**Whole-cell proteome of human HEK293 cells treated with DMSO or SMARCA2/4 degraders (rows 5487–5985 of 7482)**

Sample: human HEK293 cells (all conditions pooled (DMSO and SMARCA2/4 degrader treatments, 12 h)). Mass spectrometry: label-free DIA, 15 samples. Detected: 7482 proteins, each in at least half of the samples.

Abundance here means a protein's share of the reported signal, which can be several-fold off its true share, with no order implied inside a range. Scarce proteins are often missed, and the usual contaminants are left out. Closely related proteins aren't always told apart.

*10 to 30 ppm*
  ABAT – 4-aminobutyrate aminotransferase, mitochondrial
  ABHD13 – Protein ABHD13
  ABHD17A – Alpha/beta hydrolase domain-containing protein 17A
  ABHD3 – Phospholipase ABHD3
  ABHD6 – Monoacylglycerol lipase ABHD6
  ACADL – Long-chain specific acyl-CoA dehydrogenase, mitochondrial
  ACP6 – Lysophosphatidic acid phosphatase type 6
  ACTR8 – Actin-related protein 8
  ADCY3 – Adenylate cyclase type 3
  ADCY9 – Adenylate cyclase type 9
  AEBP2 – Zinc finger protein AEBP2
  AFG2B – ATPase family gene 2 protein homolog B
  AHNAK2 – Protein AHNAK2
  AKT1 – RAC-alpha serine/threonine-protein kinase
  AMACR – Alpha-methylacyl-CoA racemase
  ANKRD13A – Ankyrin repeat domain-containing protein 13A
  ANTXR2 – Anthrax toxin receptor 2
  APBA3 – Amyloid-beta A4 precursor protein-binding family A member 3
  APC – Adenomatous polyposis coli protein
  ARFGAP3 – ADP-ribosylation factor GTPase-activating protein 3
  ARFGEF1 – Brefeldin A-inhibited guanine nucleotide-exchange protein 1
  ARHGAP11A – Rho GTPase-activating protein 11A
  ARHGAP18 – Rho GTPase-activating protein 18
  ARHGEF11 – Rho guanine nucleotide exchange factor 11
  ARHGEF18 – Rho guanine nucleotide exchange factor 18
  ARL13B – ADP-ribosylation factor-like protein 13B
  ASRGL1 – Isoaspartyl peptidase/L-asparaginase
  ATG4B – Cysteine protease ATG4B
  ATG5 – Autophagy protein 5
  ATP8A1 – Phospholipid-transporting ATPase IA
  B3GALNT2 – UDP-GalNAc:beta-1,3-N-acetylgalactosaminyltransferase 2
  B4GALT3 – Beta-1,4-galactosyltransferase 3
  BAG4 – BAG family molecular chaperone regulator 4
  BAP1 – Ubiquitin carboxyl-terminal hydrolase BAP1
  BECN1 – Beclin-1
  BIRC5 – Baculoviral IAP repeat-containing protein 5
  BLOC1S3 – Biogenesis of lysosome-related organelles complex 1 subunit 3
  BLZF1 – Golgin-45
  BMPR2 – Bone morphogenetic protein receptor type-2
  BRAP – BRCA1-associated protein
  BRD9 – Bromodomain-containing protein 9
  C18orf21 – UPF0711 protein C18orf21
  C1orf226 – Uncharacterized protein C1orf226
  C1orf43 – Protein C1orf43
  C5orf24 – UPF0461 protein C5orf24
  C6orf89 – Bombesin receptor-activated protein C6orf89
  CABIN1 – Calcineurin-binding protein cabin-1
  CAMSAP1 – Calmodulin-regulated spectrin-associated protein 1
  CAMSAP2 – Calmodulin-regulated spectrin-associated protein 2
  CASC3 – Protein CASC3
  CASKIN2 – Caskin-2
  CASP8AP2 – CASP8-associated protein 2
  CBL – E3 ubiquitin-protein ligase CBL
  CCDC117 – Coiled-coil domain-containing protein 117
  CCPG1 – Cell cycle progression protein 1
  CDC26 – Anaphase-promoting complex subunit CDC26
  CDH11 – Cadherin-11
  CDK6 – Cyclin-dependent kinase 6
  CDT1 – DNA replication factor Cdt1
  CENPE – Centromere-associated protein E
  CENPH – Centromere protein H
  CENPM – Centromere protein M
  CENPP – Centromere protein P
  CENPT – Centromere protein T
  CEP135 – Centrosomal protein of 135 kDa
  CEP20 – Centrosomal protein 20
  CEP41 – Centrosomal protein of 41 kDa
  CEP76 – Centrosomal protein of 76 kDa
  CEP85 – Centrosomal protein of 85 kDa
  CEP97 – Centrosomal protein of 97 kDa
  CES3 – Carboxylesterase 3
  CHAC2 – Glutathione-specific gamma-glutamylcyclotransferase 2
  CHEK1 – Serine/threonine-protein kinase Chk1
  CHMP4A – Charged multivesicular body protein 4a
  CIAO2A – Cytosolic iron-sulfur assembly component 2A
  CKAP2L – Cytoskeleton-associated protein 2-like
  CLSTN3 – Calsyntenin-3
  CMBL – Carboxymethylenebutenolidase homolog
  CNNM2 – Metal transporter CNNM2
  CNOT6 – CCR4-NOT transcription complex subunit 6
  CNTNAP1 – Contactin-associated protein 1
  COG1 – Conserved oligomeric Golgi complex subunit 1
  COG2 – Conserved oligomeric Golgi complex subunit 2
  COL5A1 – Collagen alpha-1(V) chain
  COMMD3 – COMM domain-containing protein 3
  COMMD5 – COMM domain-containing protein 5
  COMMD7 – COMM domain-containing protein 7
  CORO1A – Coronin-1A
  CORO2A – Coronin-2A
  COX18 – Cytochrome c oxidase assembly protein COX18, mitochondrial
  CREB5 – Cyclic AMP-responsive element-binding protein 5
  CSNK1G1 – Casein kinase I isoform gamma-1
  CTTNBP2NL – CTTNBP2 N-terminal-like protein
  CTU1 – Cytoplasmic tRNA 2-thiolation protein 1
  CYLD – Ubiquitin carboxyl-terminal hydrolase CYLD
  DACH1 – Dachshund homolog 1
  DCBLD1 – Discoidin, CUB and LCCL domain-containing protein 1
  DCK – Deoxycytidine kinase
  DCTD – Deoxycytidylate deaminase
  DCUN1D3 – DCN1-like protein 3
  DECR2 – Peroxisomal 2,4-dienoyl-CoA reductase [(3E)-enoyl-CoA-producing]
  DIP2C – Disco-interacting protein 2 homolog C
  DLG5 – Disks large homolog 5
  DNAJC17 – DnaJ homolog subfamily C member 17
  DOHH – Deoxyhypusine hydroxylase
  DOLK – Dolichol kinase
  DOP1B – Protein DOP1B
  DOT1L – Histone-lysine N-methyltransferase, H3 lysine-79 specific
  DPH1 – 2-(3-amino-3-carboxypropyl)histidine synthase subunit 1
  DPH2 – 2-(3-amino-3-carboxypropyl)histidine synthase subunit 2
  DPY19L4 – Probable C-mannosyltransferase DPY19L4
  DTNBP1 – Dysbindin
  DUS2 – tRNA-dihydrouridine(20) synthase [NAD(P)+]-like
  DYNLL2 – Dynein light chain 2, cytoplasmic
  EAPP – E2F-associated phosphoprotein
  EFNB3 – Ephrin-B3
  EID2 – EP300-interacting inhibitor of differentiation 2
  EIF1AD – Probable RNA-binding protein EIF1AD
  EIF2S3B – Eukaryotic translation initiation factor 2 subunit 3B
  ELAPOR2 – Endosome/lysosome-associated apoptosis and autophagy regulator family member 2
  ENSEMBL:ENSBTAP00000025008
  ENTPD4 – Ectonucleoside triphosphate diphosphohydrolase 4
  EPHA4 – Ephrin type-A receptor 4
  EPHB2 – Ephrin type-B receptor 2
  EPHX4 – Epoxide hydrolase 4
  ESPL1 – Separin
  ESRP2 – Epithelial splicing regulatory protein 2
  EXOC6B – Exocyst complex component 6B
  FAIM – Fas apoptotic inhibitory molecule 1
  FAM120C – Constitutive coactivator of PPAR-gamma-like protein 2
  FAM162B – Protein FAM162B
  FAM171A1 – Protein FAM171A1
  FAM219B – Protein FAM219B
  FAM83B – Protein FAM83B
  FAM83G – Protein FAM83G
  FAM89A – Protein FAM89A
  FBXO45 – F-box/SPRY domain-containing protein 1
  FBXO7 – F-box only protein 7
  FEM1B – Protein fem-1 homolog B
  FGFR1 – Fibroblast growth factor receptor 1
  FGFR1OP2 – FGFR1 oncogene partner 2
  FTSJ1 – tRNA (cytidine(32)/guanosine(34)-2'-O)-methyltransferase
  FZD6 – Frizzled-6
  GALNT11 – Polypeptide N-acetylgalactosaminyltransferase 11
  GAMT – Guanidinoacetate N-methyltransferase
  GAP43 – Neuromodulin
  GATAD1 – GATA zinc finger domain-containing protein 1
  GBE1 – 1,4-alpha-glucan-branching enzyme
  GCC1 – GRIP and coiled-coil domain-containing protein 1
  GGA2 – ADP-ribosylation factor-binding protein GGA2
  GINS1 – DNA replication complex GINS protein PSF1
  GINS3 – DNA replication complex GINS protein PSF3
  GINS4 – DNA replication complex GINS protein SLD5
  GKAP1 – G kinase-anchoring protein 1
  GLRX – Glutaredoxin-1
  GMEB2 – Glucocorticoid modulatory element-binding protein 2
  GNPDA2 – Glucosamine-6-phosphate deaminase 2
  GORASP1 – Golgi reassembly-stacking protein 1
  GP1BB – Platelet glycoprotein Ib beta chain
  GPAM – Glycerol-3-phosphate acyltransferase 1, mitochondrial
  GPATCH11 – G patch domain-containing protein 11
  GPX4 – Phospholipid hydroperoxide glutathione peroxidase GPX4
  GRK2 – Beta-adrenergic receptor kinase 1
  GTF2H1 – General transcription factor IIH subunit 1
  HABP4 – Intracellular hyaluronan-binding protein 4
  HAUS7 – HAUS augmin-like complex subunit 7
  HCFC2 – Host cell factor 2
  HECA – Headcase protein homolog
  HERC1 – Probable E3 ubiquitin-protein ligase HERC1
  HERC4 – Probable E3 ubiquitin-protein ligase HERC4
  HIKESHI – Protein Hikeshi
  HJURP – Holliday junction recognition protein
  HLA-E – HLA class I histocompatibility antigen, alpha chain E
  HMG20A – High mobility group protein 20A
  HMGXB4 – HMG domain-containing protein 4
  HOOK3 – Protein Hook homolog 3
  HOXD4 – Homeobox protein Hox-D4
  HPF1 – Histone PARylation factor 1
  HPS6 – BLOC-2 complex member HPS6
  HSPA12A – Heat shock 70 kDa protein 12A
  ICE1 – Little elongation complex subunit 1
  IFT22 – Intraflagellar transport protein 22 homolog
  IFT25 – Intraflagellar transport protein 25 homolog
  IFT74 – Intraflagellar transport protein 74 homolog
  IKBKG – NF-kappa-B essential modulator
  IL13RA1 – Interleukin-13 receptor subunit alpha-1
  IL17RA – Interleukin-17 receptor A
  IMMP1L – Mitochondrial inner membrane protease subunit 1
  IMMP2L – Mitochondrial inner membrane protease subunit 2
  INO80B – INO80 complex subunit B
  IP6K1 – Inositol hexakisphosphate kinase 1
  IRF2BPL – Probable E3 ubiquitin-protein ligase IRF2BPL
  ITGB3 – Integrin beta-3
  ITGB5 – Integrin beta-5
  ITM2B – Integral membrane protein 2B
  IVNS1ABP – Influenza virus NS1A-binding protein
  JMJD8 – JmjC domain-containing protein 8
  JMY – Junction-mediating and -regulatory protein
  KANK2 – KN motif and ankyrin repeat domain-containing protein 2
  KANSL1 – KAT8 regulatory NSL complex subunit 1
  KANSL3 – KAT8 regulatory NSL complex subunit 3
  KAT2A – Histone acetyltransferase KAT2A
  KAT8 – Histone acetyltransferase KAT8
  KDM1B – Lysine-specific histone demethylase 2
  KDM6A – Lysine-specific demethylase 6A
  KEAP1 – Kelch-like ECH-associated protein 1
  KIF13B – Kinesin-like protein KIF13B
  KIF1B – Kinesin-like protein KIF1B
  KIF21A – Kinesin-like protein KIF21A
  KLHDC3 – Kelch domain-containing protein 3
  KLHL11 – Kelch-like protein 11
  KLHL15 – Kelch-like protein 15
  KMT2C – Histone-lysine N-methyltransferase 2C
  KTI12 – Protein KTI12 homolog
  LAMA3 – Laminin subunit alpha-3
  LAMB3 – Laminin subunit beta-3
  LIFR – Leukemia inhibitory factor receptor
  LMTK2 – Serine/threonine-protein kinase LMTK2
  LONRF2 – LON peptidase N-terminal domain and RING finger protein 2
  LRFN1 – Leucine-rich repeat and fibronectin type III domain-containing protein 1
  LRFN3 – Leucine-rich repeat and fibronectin type-III domain-containing protein 3
  LRIG2 – Leucine-rich repeats and immunoglobulin-like domains protein 2
  LXN – Latexin
  LYSMD3 – LysM and putative peptidoglycan-binding domain-containing protein 3
  LYZ – Lysozyme C
  LZTFL1 – Leucine zipper transcription factor-like protein 1
  LZTS2 – Leucine zipper putative tumor suppressor 2
  MAGI3 – Membrane-associated guanylate kinase, WW and PDZ domain-containing protein 3
  MAP2K7 – Dual specificity mitogen-activated protein kinase kinase 7
  MAPKAPK2 – MAP kinase-activated protein kinase 2
  MBTD1 – MBT domain-containing protein 1
  MBTPS2 – Membrane-bound transcription factor site-2 protease
  MCM10 – Protein MCM10 homolog
  MCTP2 – Multiple C2 and transmembrane domain-containing protein 2
  METTL14 – N(6)-adenosine-methyltransferase non-catalytic subunit METTL14
  MFSD9 – Major facilitator superfamily domain-containing protein 9
  MGST1 – Microsomal glutathione S-transferase 1
  MIDEAS – Mitotic deacetylase-associated SANT domain protein
  MINK1 – Misshapen-like kinase 1
  MIS12 – Protein MIS12 homolog
  MIS18A – Protein Mis18-alpha
  MLST8 – Target of rapamycin complex subunit LST8
  MMADHC – Cobalamin trafficking protein CblD
  MOB2 – MOB kinase activator 2
  MON1B – Vacuolar fusion protein MON1 homolog B
  MOSPD1 – Motile sperm domain-containing protein 1
  MPLKIP – M-phase-specific PLK1-interacting protein
  MTERF2 – Transcription termination factor 2, mitochondrial
  MTFR1 – Mitochondrial fission regulator 1
  MTHFSD – Methenyltetrahydrofolate synthase domain-containing protein
  MTMR6 – Phosphatidylinositol-3,5-bisphosphate 3-phosphatase MTMR6
  MTR – Methionine synthase
  MYC – Myc proto-oncogene protein
  MYCBP2 – E3 ubiquitin-protein ligase MYCBP2
  MYO5B – Unconventional myosin-Vb
  NAA40 – N-alpha-acetyltransferase 40
  NAAA – N-acylethanolamine-hydrolyzing acid amidase
  NAGPA – N-acetylglucosamine-1-phosphodiester alpha-N-acetylglucosaminidase
  NBR1 – Next to BRCA1 gene 1 protein
  NCKIPSD – NCK-interacting protein with SH3 domain
  NDRG2 – Protein NDRG2
  NDST1 – Bifunctional heparan sulfate N-deacetylase/N-sulfotransferase 1
  NEK9 – Serine/threonine-protein kinase Nek9
  NFATC1 – Nuclear factor of activated T-cells, cytoplasmic 1
  NFIB – Nuclear factor 1 B-type
  NFKBIB – NF-kappa-B inhibitor beta
  NGLY1 – Peptide-N(4)-(N-acetyl-beta-glucosaminyl)asparagine amidase
  NIPAL3 – NIPA-like protein 3
  NKIRAS2 – NF-kappa-B inhibitor-interacting Ras-like protein 2
  NR2C2 – Nuclear receptor subfamily 2 group C member 2
  NR2F1 – COUP transcription factor 1
  NRCAM – Neuronal cell adhesion molecule
  NRP2 – Neuropilin-2
  NSL1 – Kinetochore-associated protein NSL1 homolog
  NSMCE2 – E3 SUMO-protein ligase NSE2
  NT5C – 5'(3')-deoxyribonucleotidase, cytosolic type
  NUDT3 – Diphosphoinositol polyphosphate phosphohydrolase 1
  NUMBL – Numb-like protein
  OIP5 – Protein Mis18-beta
  OSBPL2 – Oxysterol-binding protein-related protein 2
  OTUD3 – OTU domain-containing protein 3
  OXSM – 3-oxoacyl-[acyl-carrier-protein] synthase, mitochondrial
  P2RX4 – P2X purinoceptor 4
  PAG1 – Phosphoprotein associated with glycosphingolipid-enriched microdomains 1
  PAGR1 – PAXIP1-associated glutamate-rich protein 1
  PANK2 – Pantothenate kinase 2, mitochondrial
  PAPOLG – Poly(A) polymerase gamma
  PARG – Poly(ADP-ribose) glycohydrolase
  PARP12 – Protein mono-ADP-ribosyltransferase PARP12
  PARP16 – Protein mono-ADP-ribosyltransferase PARP16
  PATJ – InaD-like protein
  PATZ1 – POZ-, AT hook-, and zinc finger-containing protein 1
  PAX6 – Paired box protein Pax-6
  PAXIP1 – PAX-interacting protein 1
  PCGF3 – Polycomb group RING finger protein 3
  PDCD7 – Programmed cell death protein 7
  PDE5A – cGMP-specific 3',5'-cyclic phosphodiesterase
  PDE8A – High affinity cAMP-specific and IBMX-insensitive 3',5'-cyclic phosphodiesterase 8A
  PEAK1 – Inactive tyrosine-protein kinase PEAK1
  PGAP6 – Post-GPI attachment to proteins factor 6
  PGGT1B – Geranylgeranyl transferase type-1 subunit beta
  PHF20L1 – PHD finger protein 20-like protein 1
  PIAS1 – E3 SUMO-protein ligase PIAS1
  PIBF1 – Progesterone-induced-blocking factor 1
  PIGH – Phosphatidylinositol N-acetylglucosaminyltransferase subunit H
  PIK3R2 – Phosphatidylinositol 3-kinase regulatory subunit beta
  PIP4P2 – Type 2 phosphatidylinositol 4,5-bisphosphate 4-phosphatase
  PLCD3 – 1-phosphatidylinositol 4,5-bisphosphate phosphodiesterase delta-3
  PLD1 – Phospholipase D1
  PLD6 – Mitochondrial cardiolipin hydrolase
  PLEKHA1 – Pleckstrin homology domain-containing family A member 1
  PLEKHA3 – Pleckstrin homology domain-containing family A member 3
  POLR3B – DNA-directed RNA polymerase III subunit RPC2
  POU3F2 – POU domain, class 3, transcription factor 2
  PPIP5K2 – Inositol hexakisphosphate and diphosphoinositol-pentakisphosphate kinase 2
  PPP3CB – Serine/threonine-protein phosphatase 2B catalytic subunit beta isoform
  PPP4R3B – Serine/threonine-protein phosphatase 4 regulatory subunit 3B
  PPP6R2 – Serine/threonine-protein phosphatase 6 regulatory subunit 2
  PRELID1 – PRELI domain-containing protein 1, mitochondrial
  PRKCE – Protein kinase C epsilon type
  PRKD3 – Serine/threonine-protein kinase D3
  PRSS23 – Serine protease 23
  PRUNE1 – Exopolyphosphatase PRUNE1
  PTGR2 – Prostaglandin reductase 2
  PXDN – Peroxidasin homolog
  PXMP4 – Peroxisomal membrane protein 4
  PYCR3 – Pyrroline-5-carboxylate reductase 3
  QRICH1 – Transcriptional regulator QRICH1
  R3HCC1 – R3H and coiled-coil domain-containing protein 1
  RAB39A – Ras-related protein Rab-39A
  RAD51C – DNA repair protein RAD51 homolog 3
  RANBP10 – Ran-binding protein 10
  RB1 – Retinoblastoma-associated protein
  RBIS – Ribosomal biogenesis factor
  REEP6 – Receptor expression-enhancing protein 6
  RFLNB – Refilin-B
  RHBDD1 – Rhomboid-related protein 4
  RIC1 – Guanine nucleotide exchange factor subunit RIC1
  RIC8B – Chaperone Ric-8B
  RIOX2 – Ribosomal oxygenase 2
  RIPK1 – Receptor-interacting serine/threonine-protein kinase 1
  RMDN2 – Regulator of microtubule dynamics protein 2
  RNF113A – E3 ubiquitin-protein ligase RNF113A
  RNF126 – E3 ubiquitin-protein ligase RNF126
  RNF220 – E3 ubiquitin-protein ligase RNF220
  RRM2B – Ribonucleoside-diphosphate reductase subunit M2 B
  RSBN1L – Lysine-specific demethylase RSBN1L
  RSL24D1 – Probable ribosome biogenesis protein RLP24
  RTN1 – Reticulon-1
  S100A8 – Protein S100-A8
  S100A9 – Protein S100-A9
  SASS6 – Spindle assembly abnormal protein 6 homolog
  SCAPER – S phase cyclin A-associated protein in the endoplasmic reticulum
  SCRN3 – Secernin-3
  SDHAF2 – Succinate dehydrogenase assembly factor 2, mitochondrial
  SELENOI – Ethanolaminephosphotransferase 1
  SELENOO – Protein adenylyltransferase SelO, mitochondrial
  SENP6 – Sentrin-specific protease 6
  SEPHS2 – Selenide, water dikinase 2
  SETX – Probable helicase senataxin
  SEZ6L2 – Seizure 6-like protein 2
  SFN – 14-3-3 protein sigma
  SGCE – Epsilon-sarcoglycan
  SGPP2 – Sphingosine-1-phosphate phosphatase 2
  SHC1 – SHC-transforming protein 1
  SIAE – Sialate O-acetylesterase
  SIKE1 – Suppressor of IKBKE 1
  SIPA1L1 – Signal-induced proliferation-associated 1-like protein 1
  SIRT1 – NAD-dependent protein deacetylase sirtuin-1
  SKA3 – Spindle and kinetochore-associated protein 3
  SLC12A6 – Solute carrier family 12 member 6
  SLC20A2 – Sodium-dependent phosphate transporter 2
  SLC22A5 – Organic cation/carnitine transporter 2
  SLC25A40 – Mitochondrial glutathione transporter SLC25A40
  SLC25A52 – Mitochondrial nicotinamide adenine dinucleotide transporter SLC25A52
  SLC26A11 – Sodium-independent sulfate anion transporter
  SLC26A2 – Sulfate transporter
  SLC26A6 – Solute carrier family 26 member 6
  SLC35C1 – GDP-fucose transporter 1
  SLC66A2 – Solute carrier family 66 member 2
  SLC6A15 – Sodium-dependent neutral amino acid transporter B(0)AT2
  SLC6A6 – Sodium- and chloride-dependent taurine transporter
  SLC6A8 – Sodium- and chloride-dependent creatine transporter 1
  SLC7A2 – Cationic amino acid transporter 2
  SLC9A1 – Sodium/hydrogen exchanger 1
  SLC9A7 – Sodium/hydrogen exchanger 7
  SMPD2 – Sphingomyelin phosphodiesterase 2
  SNRNP48 – U11/U12 small nuclear ribonucleoprotein 48 kDa protein
  SNX11 – Sorting nexin-11
  SNX13 – Sorting nexin-13
  SORBS1 – Sorbin and SH3 domain-containing protein 1
  SORBS3 – Vinexin
  SORL1 – Sortilin-related receptor
  SP2 – Transcription factor Sp2
  SP3 – Transcription factor Sp3
  SPAG1 – Sperm-associated antigen 1
  SPAG7 – Sperm-associated antigen 7
  SPINDOC – Spindlin interactor and repressor of chromatin-binding protein
  SPIRE1 – Protein spire homolog 1
  SRR – Serine racemase
  SRXN1 – Sulfiredoxin-1
  SSBP2 – Single-stranded DNA-binding protein 2
  SSX2IP – Afadin- and alpha-actinin-binding protein
  ST3GAL2 – CMP-N-acetylneuraminate-beta-galactosamide-alpha-2,3-sialyltransferase 2
  STK35 – Serine/threonine-protein kinase 35
  SUPT7L – STAGA complex 65 subunit gamma
  SURF2 – Surfeit locus protein 2
  SYK – Tyrosine-protein kinase SYK
  SYNJ2 – Synaptojanin-2
  TADA2B – Transcriptional adapter 2-beta
  TADA3 – Transcriptional adapter 3
  TAF1 – Transcription initiation factor TFIID subunit 1
  TAF3 – Transcription initiation factor TFIID subunit 3
  TAF5L – TAF5-like RNA polymerase II p300/CBP-associated factor-associated factor 65 kDa subunit 5L
  TAOK3 – Serine/threonine-protein kinase TAO3
  TARBP2 – RISC-loading complex subunit TARBP2
  TARS3 – Threonine--tRNA ligase 2, cytoplasmic
  TBC1D13 – TBC1 domain family member 13
  TBCEL – Tubulin-specific chaperone cofactor E-like protein
  TCEAL4 – Transcription elongation factor A protein-like 4
  TCTN1 – Tectonic-1
  TENT4B – Terminal nucleotidyltransferase 4B
  TGIF1/TGIF2 – Homeobox protein TGIF1
  THADA – tRNA (32-2'-O)-methyltransferase regulator THADA
  THEM4 – Acyl-coenzyme A thioesterase THEM4
  TIAM1 – Rho guanine nucleotide exchange factor TIAM1
  TKFC – Triokinase/FMN cyclase
  TMBIM1 – Protein lifeguard 3
  TMCC3 – Transmembrane and coiled-coil domain protein 3
  TMEM126B – Complex I assembly factor TMEM126B, mitochondrial
  TMEM222 – Transmembrane protein 222
  TMEM231 – Transmembrane protein 231
  TMEM260 – Protein O-mannosyl-transferase TMEM260
  TMEM39B – Transmembrane protein 39B
  TMEM62 – Transmembrane protein 62
  TMEM67 – Meckelin
  TMEM9B – Transmembrane protein 9B
  TNFRSF10D – Tumor necrosis factor receptor superfamily member 10D
  TNIK – TRAF2 and NCK-interacting protein kinase
  TOMM40L – Mitochondrial import receptor subunit TOM40B
  TONSL – Tonsoku-like protein
  TOPORS – E3 ubiquitin-protein ligase Topors
  TP53I3 – Quinone oxidoreductase PIG3
  TPGS1 – Tubulin polyglutamylase complex subunit 1
  TRAF6 – TNF receptor-associated factor 6
  TRAPPC6B – Trafficking protein particle complex subunit 6B
  TRIM11 – E3 ubiquitin-protein ligase TRIM11
  TRIM41 – E3 ubiquitin-protein ligase TRIM41
  TRIO – Triple functional domain protein
  TRMT2B – tRNA (uracil-5-)-methyltransferase homolog B
  TRMT61A – tRNA (adenine(58)-N(1))-methyltransferase catalytic subunit TRMT61A
  TRPT1 – tRNA 2'-phosphotransferase 1
  TTC14 – Tetratricopeptide repeat protein 14
  TTC39C – Tetratricopeptide repeat protein 39C
  TTC7B – Tetratricopeptide repeat protein 7B
  TUBB8 – Tubulin beta-8 chain
  TUSC2 – Tumor suppressor candidate 2
  UBE2E1 – Ubiquitin-conjugating enzyme E2 E1
  UBE2H – Ubiquitin-conjugating enzyme E2 H
  UIMC1 – BRCA1-A complex subunit RAP80
  UNK – RING finger protein unkempt homolog
  USP42 – Ubiquitin carboxyl-terminal hydrolase 42
  VAMP4 – Vesicle-associated membrane protein 4
  VCPIP1 – Deubiquitinating protein VCPIP1
  VEZF1 – Vascular endothelial zinc finger 1
  VPS13D – Intermembrane lipid transfer protein VPS13D
  VPS26C – Vacuolar protein sorting-associated protein 26C
  VPS39 – Vam6/Vps39-like protein
  VPS41 – Vacuolar protein sorting-associated protein 41 homolog
  WDR45 – WD repeat domain phosphoinositide-interacting protein 4
  WDR62 – WD repeat-containing protein 62
  WDR73 – Integrator complex assembly factor WDR73
  WDR91 – WD repeat-containing protein 91
  WDTC1 – WD and tetratricopeptide repeats protein 1
  WRAP53 – Telomerase Cajal body protein 1
  WRN – Bifunctional 3'-5' exonuclease/ATP-dependent helicase WRN
  XIAP – E3 ubiquitin-protein ligase XIAP
  YAF2 – YY1-associated factor 2
  ZC3H7A – Zinc finger CCCH domain-containing protein 7A
  ZC3H8 – Zinc finger CCCH domain-containing protein 8
  ZCCHC7 – Zinc finger CCHC domain-containing protein 7
  ZDHHC7 – Palmitoyltransferase ZDHHC7
  ZEB1 – Zinc finger E-box-binding homeobox 1
  ZFP30 – Zinc finger protein 30 homolog
  ZGPAT – Zinc finger CCCH-type with G patch domain-containing protein
  ZKSCAN1 – Zinc finger protein with KRAB and SCAN domains 1
  ZKSCAN4 – Zinc finger protein with KRAB and SCAN domains 4
  ZNF106 – Zinc finger protein 106
  ZNF143 – Zinc finger protein 143
  ZNF146 – Zinc finger protein OZF
  ZNF224 – Zinc finger protein 224
  ZNF420 – Zinc finger protein 420
  ZNF483 – Zinc finger protein 483
  ZNF581 – Zinc finger protein 581
  ZNF609 – Zinc finger protein 609
  ZNF629 – Zinc finger protein 629
  ZNHIT3 – Zinc finger HIT domain-containing protein 3
  ZNRF2 – E3 ubiquitin-protein ligase ZNRF2
  ZWINT – Outer kinetochore KNL1 complex subunit ZWINT